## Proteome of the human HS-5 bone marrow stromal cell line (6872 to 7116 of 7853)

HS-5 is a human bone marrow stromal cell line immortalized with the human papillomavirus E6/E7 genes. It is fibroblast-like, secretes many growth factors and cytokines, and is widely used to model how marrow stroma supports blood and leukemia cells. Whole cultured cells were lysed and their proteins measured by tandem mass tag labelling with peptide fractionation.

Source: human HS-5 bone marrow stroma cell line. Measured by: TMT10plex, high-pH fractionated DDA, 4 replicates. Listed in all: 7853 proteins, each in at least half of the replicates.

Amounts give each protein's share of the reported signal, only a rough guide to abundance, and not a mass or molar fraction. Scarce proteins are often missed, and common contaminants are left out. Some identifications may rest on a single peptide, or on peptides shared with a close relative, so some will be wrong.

ZBTB10, Zinc finger and BTB domain-containing protein 10 [Q96DT7] — 5 ppm
ZNF16, Zinc finger protein 16 [P17020] — 5 ppm
SNRNP48, U11/U12 small nuclear ribonucleoprotein 48 kDa protein [Q6IEG0] — 5 ppm
NUFIP1, FMR1-interacting protein NUFIP1 [Q9UHK0] — 5 ppm
NEIL2, Endonuclease 8-like 2 [Q969S2] — 5 ppm
CTHRC1, Collagen triple helix repeat-containing protein 1 [Q96CG8] — 5 ppm
LIMK2, LIM domain kinase 2 [B5MC51] — 5 ppm
TRMT2B, tRNA (uracil-5-)-methyltransferase homolog B [Q96GJ1] — 4.9 ppm
WDR54, WD repeat-containing protein 54 [Q9H977] — 4.9 ppm
SLC30A5, Zinc transporter 5 [H0Y957] — 4.9 ppm
SLC25A14, Brain mitochondrial carrier protein 1 [F6SL11] — 4.9 ppm
PLEKHM1, Pleckstrin homology domain-containing family M member 1 [Q9Y4G2] — 4.9 ppm
SLC30A6, Solute carrier family 30 (Zinc transporter), member 6, isoform CRA_b [B5MCR8] — 4.9 ppm
C15orf40, UPF0235 protein C15orf40 [Q8WUR7] — 4.9 ppm
TATDN3, Deoxyribonuclease TATDN3 [Q17R31] — 4.9 ppm
CHN1, N-chimaerin [P15882] — 4.9 ppm
KLHL8, Kelch-like protein 8 [Q9P2G9] — 4.9 ppm
PPP1R13B, Apoptosis-stimulating of p53 protein 1 [Q96KQ4] — 4.9 ppm
SETMAR, Histone-lysine N-methyltransferase SETMAR [B9ZVV8] — 4.9 ppm
EIF1, Eukaryotic translation initiation factor 1 [K7EM18] — 4.9 ppm
SSBP4, Single-stranded DNA-binding protein 4 [Q9BWG4] — 4.9 ppm
RCCD1, RCC1 domain-containing protein 1 [A6NED2] — 4.9 ppm
NAB1, NGFI-A-binding protein 1 [Q13506] — 4.9 ppm
TAF1B, TATA box-binding protein-associated factor RNA polymerase I subunit B [Q53T94] — 4.9 ppm
ARL15, ADP-ribosylation factor-like protein 15 [A0A087WUW9] — 4.8 ppm
PAGE5, P antigen family member 5 [Q5JUL1] — 4.8 ppm
SGIP1, SH3-containing GRB2-like protein 3-interacting protein 1 [F6R8P8] — 4.8 ppm
ARID3A, AT-rich interactive domain-containing protein 3A [Q99856] — 4.8 ppm
TSTD2, Thiosulfate sulfurtransferase/rhodanese-like domain-containing protein 2 [Q5T7W7] — 4.8 ppm
RABIF, Guanine nucleotide exchange factor MSS4 [P47224] — 4.8 ppm
MRPS18B, Small ribosomal subunit protein mS40 [Q9Y676] — 4.8 ppm
ARL5B, ADP-ribosylation factor-like protein 5B [Q96KC2] — 4.8 ppm
FGD1, FYVE, RhoGEF and PH domain-containing protein 1 [P98174] — 4.8 ppm
MPP4, MAGUK p55 subfamily member 4 [E9PG92] — 4.8 ppm
ENPP4, Bis(5'-adenosyl)-triphosphatase ENPP4 [Q9Y6X5] — 4.8 ppm
UBTD1, Ubiquitin domain-containing protein 1 [Q9HAC8] — 4.8 ppm
DDX60L, Probable ATP-dependent RNA helicase DDX60-like [Q5H9U9] — 4.8 ppm
KIFAP3, Kinesin-associated protein 3 [Q92845] — 4.8 ppm
DAAM1, Disheveled-associated activator of morphogenesis 1 [Q9Y4D1] — 4.8 ppm
TGFBR3, Transforming growth factor beta receptor type 3 [Q03167] — 4.8 ppm
COL10A1, Collagen alpha-1(X) chain [Q03692] — 4.8 ppm
S100A2, Protein S100-A2 [P29034] — 4.8 ppm
POLR3G, DNA-directed RNA polymerase III subunit RPC7 [A0A087WTV7] — 4.8 ppm
NPAT, Protein NPAT [Q14207] — 4.8 ppm
RAP1GAP2, Rap1 GTPase-activating protein 2 [Q684P5] — 4.7 ppm
SNAI2, Zinc finger protein SNAI2 [O43623] — 4.7 ppm
SCN4A, Sodium channel protein type 4 subunit alpha [J3QQZ1] — 4.7 ppm
TSEN2, tRNA-splicing endonuclease subunit Sen2 [Q8NCE0] — 4.7 ppm
ATPAF2, ATP synthase mitochondrial F1 complex assembly factor 2 [Q8N5M1] — 4.7 ppm
WEE1, Wee1-like protein kinase [P30291] — 4.7 ppm
TYSND1, Peroxisomal leader peptide-processing protease [Q2T9J0] — 4.7 ppm
TIMM8A, Mitochondrial import inner membrane translocase subunit Tim8 A [O60220] — 4.7 ppm
PRUNE1, Exopolyphosphatase PRUNE1 [Q86TP1] — 4.7 ppm
KIAA0930, Uncharacterized protein KIAA0930 [B0QY18] — 4.7 ppm
PAPPA, Pappalysin-1 [Q13219] — 4.7 ppm
CCDC174, Coiled-coil domain-containing protein 174 [A0A0B4J1R8] — 4.7 ppm
RAB5IF, GEL complex subunit OPTI [Q9BUV8] — 4.6 ppm
B3GALNT2, UDP-GalNAc:beta-1,3-N-acetylgalactosaminyltransferase 2 [Q8NCR0] — 4.6 ppm
CNOT8, CCR4-NOT transcription complex subunit 8 [B7Z9U0] — 4.6 ppm
LITAF, Lipopolysaccharide-induced tumor necrosis factor-alpha factor [I3L1H3] — 4.6 ppm
MITD1, MIT domain-containing protein 1 [B8ZZL5] — 4.6 ppm
OSBP2, Oxysterol-binding protein [A0A0A0MSB4] — 4.6 ppm
WDR20, WD repeat-containing protein 20 [A0A088AWN2] — 4.6 ppm
PIK3CB, Phosphatidylinositol 4,5-bisphosphate 3-kinase catalytic subunit beta isoform [H0Y871] — 4.6 ppm
MTHFSD, Methenyltetrahydrofolate synthase domain-containing protein [Q2M296] — 4.6 ppm
DYSF, Dysferlin [O75923] — 4.6 ppm
DEPDC5, GATOR1 complex protein DEPDC5 [O75140] — 4.6 ppm
FAM234B, Protein FAM234B [A2RU67] — 4.6 ppm
C11ORF73, Protein Hikeshi [E9PJB2] — 4.6 ppm
SMIM20, Small integral membrane protein 20 [Q8N5G0] — 4.6 ppm
SEMA5A, Semaphorin-5A [Q13591] — 4.5 ppm
H2AC4, Histone H2A type 1-B/E [P04908] — 4.5 ppm
CIAO2A, Cytosolic iron-sulfur assembly component 2A [Q9H5X1] — 4.5 ppm
ITFG2, KICSTOR complex protein ITFG2 [Q969R8] — 4.5 ppm
ASF1A, Histone chaperone ASF1A [Q9Y294] — 4.5 ppm
TLCD3A, TLC domain-containing protein 3A [Q8TBR7] — 4.5 ppm
ZBTB2, Zinc finger and BTB domain-containing protein 2 [Q8N680] — 4.5 ppm
AMBRA1, Activating molecule in BECN1-regulated autophagy protein 1 [A0A075B6T1] — 4.5 ppm
UCK1, Uridine-cytidine kinase 1 [Q9HA47] — 4.5 ppm
UBE2B, Ubiquitin-conjugating enzyme E2 B [H0Y9V2] — 4.5 ppm
TPST2, Protein-tyrosine sulfotransferase 2 [O60704] — 4.5 ppm
RDH5, 11-cis retinol dehydrogenase [F8VVC7] — 4.5 ppm
VAMP3, Vesicle-associated membrane protein 3 [Q15836] — 4.5 ppm
SNRNP25, Chromosome 16 open reading frame 33 [Q4TT61] — 4.5 ppm
TNFRSF10D, Tumor necrosis factor receptor superfamily member 10D [Q9UBN6] — 4.5 ppm
RBM4, RNA-binding protein 4 [Q9BWF3] — 4.5 ppm
ANKRD11, Ankyrin repeat domain-containing protein 11 [Q6UB99] — 4.5 ppm
LCOR, Ligand-dependent corepressor [Q96JN0] — 4.5 ppm
PEX6, Peroxisomal ATPase PEX6 [Q13608] — 4.4 ppm
RNF11, RING finger protein 11 [Q9Y3C5] — 4.4 ppm
RHBDD1, Rhomboid-related protein 4 [B9A054] — 4.4 ppm
SEC22A, Vesicle-trafficking protein SEC22a [C9JDJ8] — 4.4 ppm
STX10, Syntaxin-10 [O60499] — 4.4 ppm
HYAL2, Hyaluronidase-2 [Q12891] — 4.4 ppm
PALM2, Protein PALM2-AKAP2 [B1ALY0] — 4.4 ppm
BTD, Biotinidase [P43251] — 4.4 ppm
TMUB2, Transmembrane and ubiquitin-like domain-containing protein 2 [E7ESS3] — 4.4 ppm
ZNF691, Zinc finger protein 691 [A0A0A0MRR1] — 4.4 ppm
SATB1, DNA-binding protein SATB1 [Q01826] — 4.4 ppm
FBXW8, F-box/WD repeat-containing protein 8 [Q8N3Y1] — 4.3 ppm
KIF18B, Kinesin-like protein KIF18B [Q86Y91] — 4.3 ppm
BRAF, Serine/threonine-protein kinase B-raf [P15056] — 4.3 ppm
FBXO42, F-box only protein 42 [Q6P3S6] — 4.3 ppm
ITPKC, Inositol-trisphosphate 3-kinase C [Q96DU7] — 4.3 ppm
NUDT13, Nucleoside diphosphate-linked moiety X motif 13 [A0A087X1G4] — 4.3 ppm
ARL4C, ADP-ribosylation factor-like protein 4C [P56559] — 4.3 ppm
DUSP10, Dual specificity protein phosphatase 10 [Q9Y6W6] — 4.3 ppm
DENND5B, DENN domain-containing protein 5B [G3V1S3] — 4.3 ppm
PSMG4, Proteasome assembly chaperone 4 [Q5JS54] — 4.3 ppm
ANKRD49, Ankyrin repeat domain-containing protein 49 [Q8WVL7] — 4.3 ppm
RCAN1, Calcipressin-1 [E9PD55] — 4.3 ppm
YJU2B, Probable splicing factor YJU2B [P13994] — 4.3 ppm
PABIR1, PPP2R1A-PPP2R2A-interacting phosphatase regulator 1 [Q96E09] — 4.3 ppm
AKR1C2, Aldo-keto reductase family 1 member C2 [B4DK69] — 4.3 ppm
CAPN15, Calpain-15 [O75808] — 4.3 ppm
SLC35E1, Solute carrier family 35 member E1 [Q96K37] — 4.3 ppm
ING3, Inhibitor of growth protein [E7ET07] — 4.3 ppm
WDR91, WD repeat-containing protein 91 [A4D1P6] — 4.3 ppm
ODC1, Ornithine decarboxylase [P11926] — 4.3 ppm
BCL7A, B-cell CLL/lymphoma 7 protein family member A [Q4VC05] — 4.2 ppm
SARS2, Serine--tRNA ligase, mitochondrial [M0QWZ7] — 4.2 ppm
PRKAR2B, cAMP-dependent protein kinase type II-beta regulatory subunit [P31323] — 4.2 ppm
FLYWCH2, FLYWCH family member 2 [Q96CP2] — 4.2 ppm
ZBTB14, Zinc finger and BTB domain-containing protein 14 [O43829] — 4.2 ppm
GLT8D2, Glycosyltransferase 8 domain-containing protein 2 [Q9H1C3] — 4.2 ppm
GPR143, G-protein coupled receptor 143 [P51810] — 4.2 ppm
HMG20B, SWI/SNF-related matrix-associated actin-dependent regulator of chromatin subfamily E member 1-related [B5MDG7] — 4.2 ppm
GALNT14, Polypeptide N-acetylgalactosaminyltransferase 14 [Q96FL9] — 4.2 ppm
POLR3F, DNA-directed RNA polymerase III subunit RPC6 [Q9H1D9] — 4.2 ppm
LACE1, Lactation elevated protein 1 [H0Y5F4] — 4.2 ppm
ATXN1L, Ataxin-1-like [P0C7T5] — 4.2 ppm
MEX3B, RNA-binding protein MEX3B [Q6ZN04] — 4.2 ppm
COX17, Cytochrome c oxidase copper chaperone [C9J8T6] — 4.2 ppm
MTFR2, Mitochondrial fission regulator 2 [E9PN39] — 4.2 ppm
POLG2, DNA polymerase subunit gamma-2 [Q9UHN1] — 4.2 ppm
GYS2, Glycogen [starch] synthase, liver [P54840] — 4.1 ppm
KCTD6, BTB/POZ domain-containing protein KCTD6 [Q8NC69] — 4.1 ppm
GFOD2, Glucose-fructose oxidoreductase domain-containing protein 2 [Q3B7J2] — 4.1 ppm
TWIST1, Twist-related protein 1 [H7BY00] — 4.1 ppm
CD74, HLA class II histocompatibility antigen gamma chain [P04233] — 4.1 ppm
BLOC1S4, Biogenesis of lysosome-related organelles complex 1 subunit 4 [Q9NUP1] — 4.1 ppm
FBXL2, F-box/LRR-repeat protein 2 [Q9UKC9] — 4.1 ppm
SLC35E4, Solute carrier family 35 member E4 [Q6ICL7] — 4.1 ppm
FUT10, GDP-fucose protein O-fucosyltransferase 3 [Q6P4F1] — 4.1 ppm
GGNBP2, Gametogenetin-binding protein 2 [Q9H3C7] — 4.1 ppm
TOB2, Protein Tob2 [B0QXZ4] — 4.1 ppm
ZMYM2, Zinc finger MYM-type protein 2 [Q9UBW7] — 4.1 ppm
USP20, Ubiquitin carboxyl-terminal hydrolase 20 [Q9Y2K6] — 4.1 ppm
HPDL, 4-hydroxyphenylpyruvate dioxygenase-like protein [Q96IR7] — 4.1 ppm
TRIM41, E3 ubiquitin-protein ligase TRIM41 [Q8WV44] — 4.1 ppm
NPTX2, Neuronal pentraxin-2 [P47972] — 4.1 ppm
USP30, Ubiquitin carboxyl-terminal hydrolase 30 [B3KUS5] — 4.1 ppm
CHD7, Chromodomain-helicase-DNA-binding protein 7 [Q9P2D1] — 4.1 ppm
ZNF227, Zinc finger protein 227 [Q86WZ6] — 4.1 ppm
PXDC1, PX domain-containing protein 1 [Q5TGL8] — 4.1 ppm
CCDC127, Coiled-coil domain-containing protein 127 [Q96BQ5] — 4.1 ppm
CSNK1E, Casein kinase I isoform epsilon [P49674] — 4 ppm
IFT25, Intraflagellar transport protein 25 homolog [Q9Y547] — 4 ppm
DHRS2, Dehydrogenase/reductase SDR family member 2, mitochondrial [C9JZP6] — 4 ppm
ABHD2, Monoacylglycerol lipase ABHD2 [P08910] — 4 ppm
STON1-GTF2A1L, Protein STON1-GTF2A1L [A0A0A6YYG5] — 4 ppm
MAGEA10, Melanoma-associated antigen 10 [P43363] — 4 ppm
SYTL4, Synaptotagmin-like protein 4 [Q96C24] — 4 ppm
MARCHF5, E3 ubiquitin-protein ligase MARCHF5 [Q9NX47] — 4 ppm
KCTD1, BTB/POZ domain-containing protein KCTD1 [J3KSG1] — 4 ppm
POLR3E, DNA-directed RNA polymerase III subunit RPC5 [A0A0C4DH01] — 4 ppm
MTF1, Metal regulatory transcription factor 1 [Q14872] — 4 ppm
TBC1D22B, TBC1 domain family member 22B [Q9NU19] — 4 ppm
MED29, Intersex-like (Drosophila) [B4DUA7] — 4 ppm
ELAC1, Zinc phosphodiesterase ELAC protein 1 [Q9H777] — 4 ppm
TTC12, Tetratricopeptide repeat protein 12 [A8MTE9] — 4 ppm
UTY, Histone demethylase UTY [A0A087X0Y2] — 4 ppm
TIMM10B, Mitochondrial import inner membrane translocase subunit Tim10 B [Q9Y5J6] — 4 ppm
RNF138, E3 ubiquitin-protein ligase RNF138 [Q8WVD3] — 4 ppm
ZDHHC3, Palmitoyltransferase [F8W6M3] — 4 ppm
PRKCE, Protein kinase C epsilon type [Q02156] — 4 ppm
CCNL1, Cyclin-L1 [Q9UK58] — 4 ppm
ANAPC10, Anaphase-promoting complex subunit 10 [Q9UM13] — 3.9 ppm
EDEM2, ER degradation-enhancing alpha-mannosidase-like protein 2 [Q9BV94] — 3.9 ppm
TAF8, Transcription initiation factor TFIID subunit 8 [Q7Z7C8] — 3.9 ppm
IQCB1, IQ calmodulin-binding motif-containing protein 1 [Q15051] — 3.9 ppm
NUBPL, Iron-sulfur cluster transfer protein NUBPL [Q8TB37] — 3.9 ppm
DPF3, Zinc finger protein DPF3 [Q92784] — 3.9 ppm
TFDP1, Transcription factor Dp-1 [Q14186] — 3.9 ppm
USP1, Ubiquitin carboxyl-terminal hydrolase 1 [O94782] — 3.9 ppm
SIX4, Homeobox protein SIX4 [Q9UIU6] — 3.9 ppm
JUND, Transcription factor JunD [P17535] — 3.9 ppm
RBL1, Retinoblastoma-like protein 1 [P28749] — 3.9 ppm
MAD2L1BP, MAD2L1-binding protein [Q15013] — 3.9 ppm
IPPK, Inositol-pentakisphosphate 2-kinase [Q9H8X2] — 3.9 ppm
PDK3, [Pyruvate dehydrogenase (acetyl-transferring)] kinase isozyme 3, mitochondrial [Q15120] — 3.9 ppm
BEND3, BEN domain-containing protein 3 [Q5T5X7] — 3.9 ppm
WDR53, WD repeat-containing protein 53 [Q7Z5U6] — 3.9 ppm
CHAC2, Glutathione-specific gamma-glutamylcyclotransferase 2 [Q8WUX2] — 3.9 ppm
VHL, von Hippel-Lindau disease tumor suppressor [P40337] — 3.9 ppm
PAQR3, Progestin and adipoQ receptor family member 3 [D6RDU4] — 3.9 ppm
CLASRP, CLK4-associating serine/arginine rich protein [Q8N2M8] — 3.9 ppm
GEMIN6, Gem-associated protein 6 [Q8WXD5] — 3.9 ppm
REXO1, RNA exonuclease 1 homolog [Q8N1G1] — 3.9 ppm
SGO1, Shugoshin 1 [Q5FBB7] — 3.9 ppm
AAED1, Thioredoxin-like protein AAED1 [H0Y5J5] — 3.9 ppm
JADE2, Protein Jade-2 [A0A0C4DFT8] — 3.9 ppm
FKRP, Ribitol 5-phosphate transferase FKRP [Q9H9S5] — 3.8 ppm
JAK2, Tyrosine-protein kinase JAK2 [O60674] — 3.8 ppm
LATS2, Serine/threonine-protein kinase LATS2 [Q9NRM7] — 3.8 ppm
PDE8A, High affinity cAMP-specific and IBMX-insensitive 3',5'-cyclic phosphodiesterase 8A [O60658] — 3.8 ppm
RAD9A, Cell cycle checkpoint control protein RAD9A [F5H492] — 3.8 ppm
GTDC1, tRNA-queuosine alpha-mannosyltransferase [Q4AE62] — 3.8 ppm
CCDC14, Coiled-coil domain-containing protein 14 [A0A0A0MR27] — 3.8 ppm
TMEM9, Transmembrane protein 9 [B1ALM5] — 3.8 ppm
GPS2, G protein pathway suppressor 2 [I3L3Y9] — 3.8 ppm
BNIP3L, BCL2/adenovirus E1B 19 kDa protein-interacting protein 3-like [O60238] — 3.8 ppm
BARD1, BRCA1-associated RING domain protein 1 [Q99728] — 3.8 ppm
NRIP1, Nuclear receptor-interacting protein 1 [P48552] — 3.8 ppm
YY1AP1, YY1-associated protein 1 [Q9H869] — 3.7 ppm
ETV6, Transcription factor ETV6 [P41212] — 3.7 ppm
COPRS, Coordinator of PRMT5 and differentiation stimulator [Q9NQ92] — 3.7 ppm
CDKN2A, Cyclin-dependent kinase inhibitor 2A [P42771] — 3.7 ppm
EPB41L5, Band 4.1-like protein 5 [Q9HCM4] — 3.7 ppm
KRTCAP2, Dolichyl-diphosphooligosaccharide--protein glycosyltransferase subunit KCP2 [Q8N6L1] — 3.7 ppm
PRKAR1B, cAMP-dependent protein kinase type I-beta regulatory subunit [H7BYW5] — 3.7 ppm
BTG3, Protein BTG3 [A0A0G2JRS5] — 3.7 ppm
FCSK, L-fucose kinase [Q8N0W3] — 3.7 ppm
PDCD7, Programmed cell death protein 7 [Q8N8D1] — 3.7 ppm
PIGBOS1, Protein PIGBOS1 [A0A0B4J2F0] — 3.7 ppm
FOXJ2, Forkhead box protein J2 [Q9P0K8] — 3.7 ppm
CYP11A1, Cholesterol side-chain cleavage enzyme, mitochondrial [C9JXV4] — 3.7 ppm
UQCC2, Ubiquinol-cytochrome c reductase complex assembly factor 2 [Q9BRT2] — 3.7 ppm
CNOT6, CCR4-NOT transcription complex subunit 6 [Q9ULM6] — 3.7 ppm
CCDC84, Coiled-coil domain-containing protein 84 [E9PJ16] — 3.6 ppm
PARD3B, Partitioning defective 3 homolog B [A0A087X1S9] — 3.6 ppm
KCT2, Keratinocyte-associated transmembrane protein 2 [Q8NC54] — 3.6 ppm
AFAP1L1, Actin filament-associated protein 1-like 1 [Q8TED9] — 3.6 ppm
KIAA0319L, Dyslexia-associated protein KIAA0319-like protein [C9J519] — 3.6 ppm
LENG1, Leukocyte receptor cluster member 1 [Q96BZ8] — 3.6 ppm
POLE4, DNA polymerase epsilon subunit 4 [Q9NR33] — 3.6 ppm
BNC1, Zinc finger protein basonuclin-1 [A0A087WUP5] — 3.6 ppm
RBKS, Ribokinase [Q9H477] — 3.6 ppm
TRPC4AP, Short transient receptor potential channel 4-associated protein [Q8TEL6] — 3.6 ppm
MSMO1, Methylsterol monooxygenase 1 [Q15800] — 3.6 ppm
PIGW, Glucosaminyl-phosphatidylinositol-acyltransferase PIGW [Q7Z7B1] — 3.6 ppm
SLC2A6, Solute carrier family 2, facilitated glucose transporter member 6 [Q9UGQ3] — 3.6 ppm
ZNF267, Zinc finger protein 267 [Q14586] — 3.6 ppm
SAP30, Histone deacetylase complex subunit SAP30 [O75446] — 3.6 ppm
MVB12A, Multivesicular body subunit 12A [E9PQA6] — 3.6 ppm